At5g22100 – Probable RNA 3'-terminal phosphate cyclase-like protein in Arabidopsis thaliana

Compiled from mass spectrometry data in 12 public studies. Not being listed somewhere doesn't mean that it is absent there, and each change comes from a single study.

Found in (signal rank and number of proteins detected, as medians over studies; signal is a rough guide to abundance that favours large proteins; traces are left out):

  seedling — #2200 of 4400 (4 studies, 1800 to 4200)
  mature pollen — #2200 of 3700 (1 study)
  whole plant — #3400 of 7600 (2 studies, 2400 to 4400)
  root — #3800 of 6200 (2 studies, 2700 to 5000)

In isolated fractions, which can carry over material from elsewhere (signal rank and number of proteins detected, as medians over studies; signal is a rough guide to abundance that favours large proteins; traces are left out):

  cultured cells, clathrin-coated vesicles — #960 of 3400 (1 study)

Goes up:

  Arabidopsis thaliana suspension cell cultures | phosphate vs phosphate-starved | 4.7-fold (n=4)
  Arabidopsis thaliana suspension cell cultures | phosphite vs phosphate-starved | 2.2-fold (n=4)
  Arabidopsis thaliana suspension cell cultures | phosphate vs phosphite | 2.1-fold (n=4)
  seeds of Arabidopsis thaliana accession Cvi-0 vs seeds of Arabidopsis thaliana accession Col-0 | Cvi-0 vs Col-0, imbibed seeds, polysomal fraction | 2.5-fold (n=3)

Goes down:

  Arabidopsis thaliana plants | carbon starvation vs control with carbon, in atg5 knockout | 5.4-fold (n=4)
  Arabidopsis thaliana plants | nitrogen starvation vs control with nitrogen, in atg5 knockout | quantified only in atg5 control (n=4)
  Arabidopsis thaliana plants | nitrogen starvation vs control with nitrogen, in atg7 knockout | quantified only in atg7 control (n=4)
  Arabidopsis thaliana plants | carbon starvation vs control with carbon, in atg8 nine-gene mutant | 5.9-fold (n=4)
  Arabidopsis thaliana plants | nitrogen starvation vs control with nitrogen, in atg8 nine-gene mutant | 1.8-fold (n=4)